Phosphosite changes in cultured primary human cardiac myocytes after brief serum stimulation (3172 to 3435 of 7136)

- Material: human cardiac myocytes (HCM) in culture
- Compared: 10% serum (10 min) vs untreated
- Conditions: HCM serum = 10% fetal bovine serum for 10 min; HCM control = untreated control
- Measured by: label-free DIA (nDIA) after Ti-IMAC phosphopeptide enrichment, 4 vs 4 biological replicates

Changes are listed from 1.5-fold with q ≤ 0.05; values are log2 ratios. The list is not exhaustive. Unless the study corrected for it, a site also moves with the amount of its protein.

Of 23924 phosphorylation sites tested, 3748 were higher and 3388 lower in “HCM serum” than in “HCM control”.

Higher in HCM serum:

| gene | site | accession | protein name | log2 ratio | consistent replicates |
| --- | --- | --- | --- | --- | --- |
| MAP7D1 | S452 | Q3KQU3 | MAP7 domain-containing protein 1 | +1.9 | 4/4 |
| TBC1D2B | S473 | Q9UPU7 | TBC1 domain family member 2B | +1.9 | 4/4 |
| TOM1 | S462 | O60784 | Target of Myb1 membrane trafficking protein | +1.9 | 4/4 |
| RIF1 | S1542 | Q5UIP0 | Telomere-associated protein RIF1 | +1.9 | 4/4 |
| MAML2 | S482 | Q8IZL2 | Mastermind-like protein 2 | +1.9 | 4/4 |
| ANK3 | S1646 | Q12955 | Ankyrin-3 | +1.9 | 4/4 |
| MTCL1 | S685 | Q9Y4B5 | Microtubule cross-linking factor 1 | +1.9 | 4/4 |
| NUP153 | T369 | P49790 | Nuclear pore complex protein Nup153 | +1.9 | 4/4 |
| PPP2R5B | S16 | Q15173 | Serine/threonine-protein phosphatase 2A 56 kDa regulatory subunit beta isoform | +1.9 | 4/4 |
| NUP98 | T670 | P52948 | Nuclear pore complex protein Nup98-Nup96 | +1.9 | 4/4 |
| NCKAP5L | S767 | Q9HCH0 | Nck-associated protein 5-like | +1.9 | 4/4 |
| THOC5 | T328 | Q13769 | THO complex subunit 5 | +1.9 | 4/4 |
| ERBIN | T640 | Q96RT1 | Erbin | +1.9 | 4/4 |
| PHF1 | S504 | O43189 | PHD finger protein 1 | +1.9 | 4/4 |
| CTNNA1 | S690 | P35221 | Catenin alpha-1 | +1.9 | 4/4 |
| CBLB | S977 | Q13191 | E3 ubiquitin-protein ligase CBL-B | +1.9 | 4/4 |
| BCAR1 | S139 | P56945 | Breast cancer anti-estrogen resistance protein 1 | +1.9 | 4/4 |
| DAB2 | S227 | P98082 | Disabled homolog 2 | +1.9 | 4/4 |
| PACS1 | S320 | Q6VY07 | Phosphofurin acidic cluster sorting protein 1 | +1.9 | 4/4 |
| YTHDC1 | S118 | Q96MU7 | YTH domain-containing protein 1 | +1.9 | 4/4 |
| RETREG3 | T10 | Q86VR2 | Reticulophagy regulator 3 | +1.8 | 4/4 |
| MICAL1 | S818 | Q8TDZ2 | [F-actin]-monooxygenase MICAL1 | +1.8 | 4/4 |
| PRICKLE1 | S803 | Q96MT3 | Prickle-like protein 1 | +1.8 | 4/4 |
| ARHGAP22 | S359 | Q7Z5H3 | Rho GTPase-activating protein 22 | +1.8 | 4/4 |
| TERF2IP | S43 | Q9NYB0 | Telomeric repeat-binding factor 2-interacting protein 1 | +1.8 | 4/4 |
| UBR3 | S1199 | Q6ZT12 | E3 ubiquitin-protein ligase UBR3 | +1.8 | 4/4 |
| ARHGAP29 | S492 | Q52LW3 | Rho GTPase-activating protein 29 | +1.8 | 4/4 |
| PHLDB1 | Y156 | Q86UU1 | Pleckstrin homology-like domain family B member 1 | +1.8 | 4/4 |
| PPFIA1 | T572 | Q13136 | Liprin-alpha-1 | +1.8 | 4/4 |
| DNAJB2 | S143 | P25686 | DnaJ homolog subfamily B member 2 | +1.8 | 4/4 |
| UBR4 | S3860 | Q5T4S7 | E3 ubiquitin-protein ligase UBR4 | +1.8 | 4/4 |
| RPS6KA1 | S380 | Q15418 | Ribosomal protein S6 kinase alpha-1 | +1.8 | 4/4 |
| TBC1D8 | T455 | O95759 | TBC1 domain family member 8 | +1.8 | 4/4 |
| AKAP12 | S1512 | Q02952 | A-kinase anchor protein 12 | +1.8 | 4/4 |
| FHL2 | S238 | Q14192 | Four and a half LIM domains protein 2 | +1.8 | 4/4 |
| PPP1R13L | S187 | Q8WUF5 | RelA-associated inhibitor | +1.8 | 4/4 |
| REXO1 | S499 | Q8N1G1 | RNA exonuclease 1 homolog | +1.8 | 4/4 |
| MIDEAS | S148 | Q6PJG2 | Mitotic deacetylase-associated SANT domain protein | +1.8 | 4/4 |
| MAST3 | S61 | O60307 | Microtubule-associated serine/threonine-protein kinase 3 | +1.8 | 4/4 |
| OSR2 | S140 | Q8N2R0 | Protein odd-skipped-related 2 | +1.8 | 4/4 |
| MEPCE | S152 | Q7L2J0 | 7SK snRNA methylphosphate capping enzyme | +1.8 | 4/4 |
| BAHD1 | S8 | Q8TBE0 | Bromo adjacent homology domain-containing 1 protein | +1.8 | 4/4 |
| PLD1 | S508 | Q13393 | Phospholipase D1 | +1.8 | 4/4 |
| SPECC1L | T874 | Q69YQ0 | Cytospin-A | +1.8 | 4/4 |
| ZYX | T270 | Q15942 | Zyxin | +1.8 | 4/4 |
| HDAC7 | S181 | Q8WUI4 | Histone deacetylase 7 | +1.8 | 4/4 |
| PPFIA2 | S594 | O75334 | Liprin-alpha-2 | +1.8 | 4/4 |
| RBBP6 | S1625 | Q7Z6E9 | E3 ubiquitin-protein ligase RBBP6 | +1.8 | 4/4 |
| ARHGAP22 | S596 | Q7Z5H3 | Rho GTPase-activating protein 22 | +1.8 | 4/4 |
| CCDC88A | S1715 | Q3V6T2 | Girdin | +1.8 | 4/4 |
| PYGO2 | S48 | Q9BRQ0 | Pygopus homolog 2 | +1.8 | 4/4 |
| CDC25C | S168 | P30307 | M-phase inducer phosphatase 3 | +1.8 | 4/4 |
| BRD2 | Y40 | P25440 | Bromodomain-containing protein 2 | +1.8 | 4/4 |
| NUP214 | S537 | P35658 | Nuclear pore complex protein Nup214 | +1.8 | 4/4 |
| MTUS1 | S1203 | Q9ULD2 | Microtubule-associated tumor suppressor 1 | +1.8 | 4/4 |
| CTTNBP2NL | S563 | Q9P2B4 | CTTNBP2 N-terminal-like protein | +1.8 | 4/4 |
| SIPA1L1 | S1508 | O43166 | Signal-induced proliferation-associated 1-like protein 1 | +1.8 | 4/4 |
| LEMD3 | S402 | Q9Y2U8 | Inner nuclear membrane protein Man1 | +1.8 | 4/4 |
| RANBP2 | S1656 | P49792 | E3 SUMO-protein ligase RanBP2 | +1.8 | 4/4 |
| RANBP2 | S1597 | P49792 | E3 SUMO-protein ligase RanBP2 | +1.8 | 4/4 |
| RANBP2 | S1715 | P49792 | E3 SUMO-protein ligase RanBP2 | +1.8 | 4/4 |
| GOLGA5 | T212 | Q8TBA6 | Golgin subfamily A member 5 | +1.8 | 4/4 |
| RANBP3 | S126 | Q9H6Z4 | Ran-binding protein 3 | +1.8 | 4/4 |
| NUP35 | S100 | Q8NFH5 | Nucleoporin NUP35 | +1.8 | 4/4 |
| DDI2 | S194 | Q5TDH0 | Protein DDI1 homolog 2 | +1.8 | 4/4 |
| EIF4ENIF1 | S513 | Q9NRA8 | Eukaryotic translation initiation factor 4E transporter | +1.8 | 4/4 |
| FLNC | T2175 | Q14315 | Filamin-C | +1.8 | 4/4 |
| CLIP2 | S49 | Q9UDT6 | CAP-Gly domain-containing linker protein 2 | +1.8 | 4/4 |
| MPRIP | T378 | Q6WCQ1 | Myosin phosphatase Rho-interacting protein | +1.8 | 4/4 |
| PPP1R12A | S695 | O14974 | Protein phosphatase 1 regulatory subunit 12A | +1.8 | 4/4 |
| OXR1 | S388 | Q8N573 | Oxidation resistance protein 1 | +1.8 | 4/4 |
| SIPA1 | S908 | Q96FS4 | Signal-induced proliferation-associated protein 1 | +1.8 | 4/4 |
| KAT6A | S941 | Q92794 | Histone acetyltransferase KAT6A | +1.8 | 4/4 |
| USP24 | S63 | Q9UPU5 | Ubiquitin carboxyl-terminal hydrolase 24 | +1.8 | 4/4 |
| STIM1 | S628 | Q13586 | Stromal interaction molecule 1 | +1.8 | 4/4 |
| SESN2 | S249 | P58004 | Sestrin-2 | +1.8 | 4/4 |
| MEDAG | S16 | Q5VYS4 | Mesenteric estrogen-dependent adipogenesis protein | +1.8 | 4/4 |
| CAMSAP1 | T1144 | Q5T5Y3 | Calmodulin-regulated spectrin-associated protein 1 | +1.8 | 4/4 |
| SPAG9 | S203 | O60271 | C-Jun-amino-terminal kinase-interacting protein 4 | +1.8 | 4/4 |
| CCNYL1 | T89 | Q8N7R7 | Cyclin-Y-like protein 1 | +1.8 | 4/4 |
| PARP4 | S1434 | Q9UKK3 | Protein mono-ADP-ribosyltransferase PARP4 | +1.8 | 4/4 |
| CSNK1D | T347 | P48730 | Casein kinase I isoform delta | +1.8 | 4/4 |
| HSP90AB1 | Y457 | P08238 | Heat shock protein HSP 90-beta | +1.8 | 4/4 |
| ANKRD11 | S1814 | Q6UB99 | Ankyrin repeat domain-containing protein 11 | +1.8 | 4/4 |
| PI4KB | T517 | Q9UBF8 | Phosphatidylinositol 4-kinase beta | +1.8 | 4/4 |
| TRIM28 | S489 | Q13263 | Transcription intermediary factor 1-beta | +1.8 | 4/4 |
| BRD10 | S1395 | Q5HYC2 | Uncharacterized bromodomain-containing protein 10 | +1.8 | 4/4 |
| MIDEAS | S661 | Q6PJG2 | Mitotic deacetylase-associated SANT domain protein | +1.8 | 4/4 |
| MIDEAS | T655 | Q6PJG2 | Mitotic deacetylase-associated SANT domain protein | +1.8 | 4/4 |
| DDX20 | T552 | Q9UHI6 | Probable ATP-dependent RNA helicase DDX20 | +1.8 | 4/4 |
| TRAPPC9 | S569 | Q96Q05 | Trafficking protein particle complex subunit 9 | +1.8 | 4/4 |
| CDC25B | S249 | P30305 | M-phase inducer phosphatase 2 | +1.8 | 4/4 |
| ZNF687 | T377 | Q8N1G0 | Zinc finger protein 687 | +1.8 | 4/4 |
| DNAJB2 | S158 | P25686 | DnaJ homolog subfamily B member 2 | +1.8 | 4/4 |
| ARFIP1 | S108 | P53367 | Arfaptin-1 | +1.8 | 4/4 |
| TBC1D10A | S489 | Q9BXI6 | TBC1 domain family member 10A | +1.8 | 4/4 |
| BCAR3 | Y42 | O75815 | Breast cancer anti-estrogen resistance protein 3 | +1.8 | 4/4 |
| MTDH | S146 | Q86UE4 | Protein LYRIC | +1.8 | 4/4 |
| CC2D1A | S253 | Q6P1N0 | Coiled-coil and C2 domain-containing protein 1A | +1.8 | 4/4 |
| STK4 | S438 | Q13043 | Serine/threonine-protein kinase 4 | +1.8 | 4/4 |
| MBD1 | S399 | Q9UIS9 | Methyl-CpG-binding domain protein 1 | +1.8 | 4/4 |
| AHNAK | T5184 | Q09666 | Neuroblast differentiation-associated protein AHNAK | +1.8 | 4/4 |
| ULK1 | S775 | O75385 | Serine/threonine-protein kinase ULK1 | +1.8 | 4/4 |
| ESYT2 | S691 | A0FGR8 | Extended synaptotagmin-2 | +1.8 | 4/4 |
| ARHGAP29 | S357 | Q52LW3 | Rho GTPase-activating protein 29 | +1.8 | 4/4 |
| TNKS1BP1 | S691 | Q9C0C2 | 182 kDa tankyrase-1-binding protein | +1.8 | 4/4 |
| RBMXL1 | S174 | Q96E39 | RNA binding motif protein, X-linked-like-1 | +1.8 | 4/4 |
| FBF1 | T191 | Q8TES7 | Fas-binding factor 1 | +1.8 | 4/4 |
| WASHC2A | S288 | Q641Q2 | WASH complex subunit 2A | +1.8 | 4/4 |
| BCORL1 | S496 | Q5H9F3 | BCL-6 corepressor-like protein 1 | +1.8 | 4/4 |
| MAP3K3 | S337 | Q99759 | Mitogen-activated protein kinase kinase kinase 3 | +1.8 | 4/4 |
| RBM7 | S136 | Q9Y580 | RNA-binding protein 7 | +1.8 | 4/4 |
| TNRC6A | S1869 | Q8NDV7 | Trinucleotide repeat-containing gene 6A protein | +1.8 | 4/4 |
| AKAP12 | S483 | Q02952 | A-kinase anchor protein 12 | +1.8 | 4/4 |
| STAU2 | S440 | Q9NUL3 | Double-stranded RNA-binding protein Staufen homolog 2 | +1.8 | 4/4 |
| ARHGAP5 | S765 | Q13017 | Rho GTPase-activating protein 5 | +1.8 | 4/4 |
| PDZRN3 | T819 | Q9UPQ7 | E3 ubiquitin-protein ligase PDZRN3 | +1.8 | 4/4 |
| TMEM209 | Y203 | Q96SK2 | Transmembrane protein 209 | +1.8 | 4/4 |
| CTDSPL2 | S104 | Q05D32 | CTD small phosphatase-like protein 2 | +1.7 | 4/4 |
| SEPTIN2 | T14 | Q15019 | Septin-2 | +1.7 | 4/4 |
| VIM | S72 | P08670 | Vimentin | +1.7 | 4/4 |
| PHF2 | S1056 | O75151 | Lysine-specific demethylase PHF2 | +1.7 | 4/4 |
| EGFR | S991 | P00533 | Epidermal growth factor receptor | +1.7 | 4/4 |
| MTOR | T2474 | P42345 | Serine/threonine-protein kinase mTOR | +1.7 | 4/4 |
| ZDHHC5 | T659 | Q9C0B5 | Palmitoyltransferase ZDHHC5 | +1.7 | 4/4 |
| WDR59 | S830 | Q6PJI9 | GATOR2 complex protein WDR59 | +1.7 | 4/4 |
| FOXO1 | S279 | Q12778 | Forkhead box protein O1 | +1.7 | 4/4 |
| ARHGAP12 | S434 | Q8IWW6 | Rho GTPase-activating protein 12 | +1.7 | 4/4 |
| SUGP1 | S411 | Q8IWZ8 | SURP and G-patch domain-containing protein 1 | +1.7 | 4/4 |
| WASHC2A | S284 | Q641Q2 | WASH complex subunit 2A | +1.7 | 4/4 |
| RBM15 | S873 | Q96T37 | RNA-binding protein 15 | +1.7 | 4/4 |
| TMEM119 | S185 | Q4V9L6 | Transmembrane protein 119 | +1.7 | 4/4 |

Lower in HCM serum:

| gene | residue | protein id | protein | log2 ratio | consistent replicates |
| --- | --- | --- | --- | --- | --- |
| PPP1R18 | S133 | Q6NYC8 | Phostensin | -1.6 | 4/4 |
| NAV3 | T1420 | Q8IVL0 | Neuron navigator 3 | -1.6 | 4/4 |
| UBE2V1 | S146 | Q13404 | Ubiquitin-conjugating enzyme E2 variant 1 | -1.6 | 4/4 |
| SEPTIN9 | S111 | Q9UHD8 | Septin-9 | -1.6 | 4/4 |
| TBKBP1 | S372 | A7MCY6 | TANK-binding kinase 1-binding protein 1 | -1.6 | 4/4 |
| HCFC1 | S1205 | P51610 | Host cell factor 1 | -1.6 | 4/4 |
| GPRC5B | S337 | Q9NZH0 | G-protein coupled receptor family C group 5 member B | -1.6 | 4/4 |
| DCP1A | S523 | Q9NPI6 | mRNA-decapping enzyme 1A | -1.6 | 4/4 |
| TAGLN | S11 | Q01995 | Transgelin | -1.6 | 4/4 |
| CACNA1C | S2019 | Q13936 | Voltage-dependent L-type calcium channel subunit alpha-1C | -1.6 | 4/4 |
| AHNAK | S2600 and/or S2728 and/or S4278 | Q09666 | Neuroblast differentiation-associated protein AHNAK | -1.6 | 4/4 |
| AHNAK | S2138 and/or S3766 and/or S4022 | Q09666 | Neuroblast differentiation-associated protein AHNAK | -1.6 | 4/4 |
| ABLIM1 | S677 | O14639 | Actin-binding LIM protein 1 | -1.6 | 4/4 |
| MAP3K2 | S514 | Q9Y2U5 | Mitogen-activated protein kinase kinase kinase 2 | -1.6 | 4/4 |
| TENT4A | S791 | Q5XG87 | Terminal nucleotidyltransferase 4A | -1.6 | 4/4 |
| FBRS | T428 | Q9HAH7 | Probable fibrosin-1 | -1.6 | 4/4 |
| ANKRD17 | S2373 | O75179 | Ankyrin repeat domain-containing protein 17 | -1.6 | 4/4 |
| SUN1 | S103 | O94901 | SUN domain-containing protein 1 | -1.6 | 4/4 |
| PML | S518 | P29590 | Protein PML | -1.6 | 4/4 |
| LTBR | T421 | P36941 | Tumor necrosis factor receptor superfamily member 3 | -1.6 | 4/4 |
| SLF2 | S109 | Q8IX21 | SMC5-SMC6 complex localization factor protein 2 | -1.6 | 4/4 |
| SEPTIN9 | T49 | Q9UHD8 | Septin-9 | -1.6 | 4/4 |
| TM7SF3 | T566 | Q9NS93 | Transmembrane 7 superfamily member 3 | -1.6 | 4/4 |
| CARD10 | T901 | Q9BWT7 | Caspase recruitment domain-containing protein 10 | -1.6 | 4/4 |
| TRIM28 | S50 | Q13263 | Transcription intermediary factor 1-beta | -1.6 | 4/4 |
| CRYBG1 | S1167 | Q9Y4K1 | Beta/gamma crystallin domain-containing protein 1 | -1.6 | 4/4 |
| PLEKHG5 | S193 | O94827 | Pleckstrin homology domain-containing family G member 5 | -1.6 | 4/4 |
| LUZP1 | S611 | Q86V48 | Leucine zipper protein 1 | -1.6 | 4/4 |
| SUGP1 | S338 | Q8IWZ8 | SURP and G-patch domain-containing protein 1 | -1.6 | 4/4 |
| NAV3 | S1186 | Q8IVL0 | Neuron navigator 3 | -1.6 | 4/4 |
| AKT3 | S34 | Q9Y243 | RAC-gamma serine/threonine-protein kinase | -1.6 | 4/4 |
| KIF20B | S1740 | Q96Q89 | Kinesin-like protein KIF20B | -1.6 | 4/4 |
| SOX4 | S354 | Q06945 | Transcription factor SOX-4 | -1.6 | 4/4 |
| ABCC4 | S668 | O15439 | ATP-binding cassette sub-family C member 4 | -1.6 | 4/4 |
| NUPR1 | S58 | O60356 | Nuclear protein 1 | -1.6 | 4/4 |
| MSTO1 | S495 | Q9BUK6 | Protein misato homolog 1 | -1.6 | 4/4 |
| R3HDM1 | S302 | Q15032 | R3H domain-containing protein 1 | -1.6 | 4/4 |
| SHROOM3 | S910 | Q8TF72 | Protein Shroom3 | -1.6 | 4/4 |
| SRP72 | S630 | O76094 | Signal recognition particle subunit SRP72 | -1.6 | 4/4 |
| CTNND1 | S269 | O60716 | Catenin delta-1 | -1.6 | 4/4 |
| SBDS | T5 | Q9Y3A5 | Ribosome maturation protein SBDS | -1.6 | 4/4 |
| RPS3 | S104 | P23396 | Small ribosomal subunit protein uS3 | -1.6 | 4/4 |
| CCDC86 | S128 | Q9H6F5 | Coiled-coil domain-containing protein 86 | -1.6 | 4/4 |
| NDC80 | S15 | O14777 | Kinetochore protein NDC80 homolog | -1.6 | 4/4 |
| FKBP3 | S152 | Q00688 | Peptidyl-prolyl cis-trans isomerase FKBP3 | -1.6 | 4/4 |
| AJM1 | S448 | C9J069 | Apical junction component 1 homolog | -1.6 | 4/4 |
| PDE3A | S312 | Q14432 | cGMP-inhibited 3',5'-cyclic phosphodiesterase 3A | -1.6 | 4/4 |
| RICTOR | S1591 | Q6R327 | Rapamycin-insensitive companion of mTOR | -1.6 | 4/4 |
| MARF1 | S746 | Q9Y4F3 | Meiosis regulator and mRNA stability factor 1 | -1.6 | 4/4 |
| EEF2K | S74 | O00418 | Eukaryotic elongation factor 2 kinase | -1.6 | 4/4 |
| TRIM25 | S100 | Q14258 | E3 ubiquitin/ISG15 ligase TRIM25 | -1.6 | 4/4 |
| ATXN2 | S642 | Q99700 | Ataxin-2 | -1.6 | 4/4 |
| PHLDB2 | Y162 | Q86SQ0 | Pleckstrin homology-like domain family B member 2 | -1.6 | 4/4 |
| TICRR | S820 | Q7Z2Z1 | Treslin | -1.6 | 4/4 |
| MSL3 | S400 | Q8N5Y2 | MSL complex subunit 3 | -1.6 | 4/4 |
| PIKFYVE | S76 | Q9Y2I7 | 1-phosphatidylinositol 3-phosphate 5-kinase | -1.6 | 4/4 |
| RFTN1 | S220 | Q14699 | Raftlin | -1.6 | 4/4 |
| PKP4 | S247 | Q99569 | Plakophilin-4 | -1.6 | 4/4 |
| SNRNP27 | S111 | Q8WVK2 | U4/U6.U5 small nuclear ribonucleoprotein 27 kDa protein | -1.6 | 4/4 |
| NCOA5 | T274 | Q9HCD5 | Nuclear receptor coactivator 5 | -1.6 | 4/4 |
| CASS4 | S305 | Q9NQ75 | Cas scaffolding protein family member 4 | -1.6 | 4/4 |
| PHLDB1 | S1017 | Q86UU1 | Pleckstrin homology-like domain family B member 1 | -1.6 | 4/4 |
| NEDD4L | Y485 | Q96PU5 | E3 ubiquitin-protein ligase NEDD4-like | -1.6 | 4/4 |
| SHC3 | S474 | Q92529 | SHC-transforming protein 3 | -1.6 | 4/4 |
| WASF1 | S310 | Q92558 | Actin-binding protein WASF1 | -1.6 | 4/4 |
| TTC7B | S630 | Q86TV6 | Tetratricopeptide repeat protein 7B | -1.6 | 4/4 |
| EIF2AK4 | T899 | Q9P2K8 | eIF-2-alpha kinase GCN2 | -1.6 | 4/4 |
| TAF3 | S243 | Q5VWG9 | Transcription initiation factor TFIID subunit 3 | -1.6 | 4/4 |
| USP28 | S1053 | Q96RU2 | Ubiquitin carboxyl-terminal hydrolase 28 | -1.6 | 4/4 |
| CTNND1 | S617 | O60716 | Catenin delta-1 | -1.6 | 4/4 |
| ARHGAP29 | S528 | Q52LW3 | Rho GTPase-activating protein 29 | -1.6 | 4/4 |
| TRIO | T2625 | O75962 | Triple functional domain protein | -1.6 | 4/4 |
| HSPA9 | T87 | P38646 | Stress-70 protein, mitochondrial | -1.6 | 4/4 |
| NOTCH2 | S2081 | Q04721 | Neurogenic locus notch homolog protein 2 | -1.6 | 4/4 |
| RC3H2 | T805 | Q9HBD1 | Roquin-2 | -1.6 | 4/4 |
| ARHGEF11 | T672 | O15085 | Rho guanine nucleotide exchange factor 11 | -1.6 | 4/4 |
| ARHGEF11 | T668 | O15085 | Rho guanine nucleotide exchange factor 11 | -1.6 | 4/4 |
| EPN1 | T470 | Q9Y6I3 | Epsin-1 | -1.6 | 4/4 |
| CCDC88A | S1702 | Q3V6T2 | Girdin | -1.6 | 4/4 |
| RIN2 | S322 | Q8WYP3 | Ras and Rab interactor 2 | -1.6 | 4/4 |
| KLC1 | S524 | Q07866 | Kinesin light chain 1 | -1.6 | 4/4 |
| SPECC1 | S863 | Q5M775 | Cytospin-B | -1.6 | 4/4 |
| AHNAK2 | S1975 | Q8IVF2 | Protein AHNAK2 | -1.6 | 4/4 |
| AHNAK2 | S820 | Q8IVF2 | Protein AHNAK2 | -1.6 | 4/4 |
| AHNAK2 | S3625 | Q8IVF2 | Protein AHNAK2 | -1.6 | 4/4 |
| AHNAK2 | S985 | Q8IVF2 | Protein AHNAK2 | -1.6 | 4/4 |
| AHNAK2 | S4285 | Q8IVF2 | Protein AHNAK2 | -1.6 | 4/4 |
| AHNAK2 | S4120 | Q8IVF2 | Protein AHNAK2 | -1.6 | 4/4 |
| AHNAK2 | S3295 | Q8IVF2 | Protein AHNAK2 | -1.6 | 4/4 |
| AHNAK2 | S1810 | Q8IVF2 | Protein AHNAK2 | -1.6 | 4/4 |
| AHNAK2 | S3790 | Q8IVF2 | Protein AHNAK2 | -1.6 | 4/4 |
| AHNAK2 | S2635 | Q8IVF2 | Protein AHNAK2 | -1.6 | 4/4 |
| AHNAK2 | S4450 | Q8IVF2 | Protein AHNAK2 | -1.6 | 4/4 |
| AHNAK2 | S3955 | Q8IVF2 | Protein AHNAK2 | -1.6 | 4/4 |
| AHNAK2 | S3130 | Q8IVF2 | Protein AHNAK2 | -1.6 | 4/4 |
| AHNAK2 | S1645 | Q8IVF2 | Protein AHNAK2 | -1.6 | 4/4 |
| AHNAK2 | S2965 | Q8IVF2 | Protein AHNAK2 | -1.6 | 4/4 |
| AHNAK2 | S2800 | Q8IVF2 | Protein AHNAK2 | -1.6 | 4/4 |
| PHF2 | S899 | O75151 | Lysine-specific demethylase PHF2 | -1.6 | 4/4 |
| TNS2 | S498 | Q63HR2 | Tensin-2 | -1.6 | 4/4 |
| NFATC4 | T226 | Q14934 | Nuclear factor of activated T-cells, cytoplasmic 4 | -1.6 | 4/4 |
| SYNPO | S623 | Q8N3V7 | Synaptopodin | -1.5 | 4/4 |
| STX16 | S61 | O14662 | Syntaxin-16 | -1.5 | 4/4 |
| TRPM7 | S1476 | Q96QT4 | Transient receptor potential cation channel subfamily M member 7 | -1.5 | 4/4 |
| NHSL1 | S1555 | Q5SYE7 | NHS-like protein 1 | -1.5 | 4/4 |
| CCS | S267 | O14618 | Copper chaperone for superoxide dismutase | -1.5 | 4/4 |
| MID1 | S92 | O15344 | E3 ubiquitin-protein ligase Midline-1 | -1.5 | 4/4 |
| IRS2 | S1162 | Q9Y4H2 | Insulin receptor substrate 2 | -1.5 | 4/4 |
| LGALS1 | S8 | P09382 | Galectin-1 | -1.5 | 4/4 |
| MIEF1 | S79 | Q9NQG6 | Mitochondrial dynamics protein MIEF1 | -1.5 | 4/4 |
| LUZP1 | T777 | Q86V48 | Leucine zipper protein 1 | -1.5 | 4/4 |
| ARPC1B | S311 | O15143 | Actin-related protein 2/3 complex subunit 1B | -1.5 | 4/4 |
| CUX1 | S1471 | P39880 | Homeobox protein cut-like 1 | -1.5 | 4/4 |
| ANKRD17 | Y798 | O75179 | Ankyrin repeat domain-containing protein 17 | -1.5 | 4/4 |
| NRG1 | S403 | Q02297 | Pro-neuregulin-1, membrane-bound isoform | -1.5 | 4/4 |
| SETX | S978 | Q7Z333 | Probable helicase senataxin | -1.5 | 4/4 |
| SYTL3 | S231 | Q4VX76 | Synaptotagmin-like protein 3 | -1.5 | 4/4 |
| HIVEP2 | T926 | P31629 | Transcription factor HIVEP2 | -1.5 | 4/4 |
| ARHGAP21 | S743 | Q5T5U3 | Rho GTPase-activating protein 21 | -1.5 | 4/4 |
| TAF1 | T1701 | P21675 | Transcription initiation factor TFIID subunit 1 | -1.5 | 4/4 |
| CNBP | S49 | P62633 | CCHC-type zinc finger nucleic acid binding protein | -1.5 | 4/4 |
| TEX2 | S170 | Q8IWB9 | Testis-expressed protein 2 | -1.5 | 4/4 |
| SRGAP1 | S932 | Q7Z6B7 | SLIT-ROBO Rho GTPase-activating protein 1 | -1.5 | 4/4 |
| SPECC1L | S847 | Q69YQ0 | Cytospin-A | -1.5 | 4/4 |
| DUSP6 | Y363 | Q16828 | Dual specificity protein phosphatase 6 | -1.5 | 4/4 |
| NBEAL1 | S734 | Q6ZS30 | Neurobeachin-like protein 1 | -1.5 | 4/4 |
| RAPGEF2 | S1116 | Q9Y4G8 | Rap guanine nucleotide exchange factor 2 | -1.5 | 4/4 |
| INCENP | S306 | Q9NQS7 | Inner centromere protein | -1.5 | 4/4 |
| RPTOR | S859 | Q8N122 | Regulatory-associated protein of mTOR | -1.5 | 4/4 |
| SLF2 | S20 | Q8IX21 | SMC5-SMC6 complex localization factor protein 2 | -1.5 | 4/4 |
| PAG1 | S239 | Q9NWQ8 | Phosphoprotein associated with glycosphingolipid-enriched microdomains 1 | -1.5 | 4/4 |
| SIK3 | S620 | Q9Y2K2 | Serine/threonine-protein kinase SIK3 | -1.5 | 4/4 |